# mug182 – NAD(P)H-hydrate epimerase, Schizosaccharomyces pombe

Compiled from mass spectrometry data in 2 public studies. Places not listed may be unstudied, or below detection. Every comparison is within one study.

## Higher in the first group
• Schizosaccharomyces pombe whole-cell lysates; phosphate-free medium for 4 h vs before starvation: 2.1×
• Schizosaccharomyces pombe whole-cell lysates; phosphate-free medium for 8 h vs before starvation: 4.5×
• Schizosaccharomyces pombe whole-cell lysates; phosphate-free medium for 12 h vs before starvation: 5.5×
• Schizosaccharomyces pombe whole-cell lysates; phosphate-free medium for 24 h vs before starvation: 6.5×
• culture medium of Schizosaccharomyces pombe cells grown in defined synthetic medium for 12 h; phosphate starvation for 12 h vs phosphate-replete medium: 8.8× (n=3)